== RHTO_05732 Beta-flanking protein, Rhodotorula toruloides ==

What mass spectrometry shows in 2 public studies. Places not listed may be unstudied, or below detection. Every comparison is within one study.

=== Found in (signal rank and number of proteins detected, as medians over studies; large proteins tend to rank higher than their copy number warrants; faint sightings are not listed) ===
- cultured cells | #960 of 3000 (2 studies, 680 to 1300)

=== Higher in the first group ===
- xylose vs glucose as sole carbon source [Rhodotorula toruloides CBS 14 cells grown in batch bioreactor cultures under nitrogen limitation]: 1.6× (n=3)
- 120 h stationary phase vs 48 h exponential phase [Rhodotorula toruloides cells grown on xylose in batch bioreactors]: 2.5× (n=3)
- 168 h late stationary phase vs 48 h exponential phase [Rhodotorula toruloides cells grown on xylose in batch bioreactors]: 2.8× (n=3)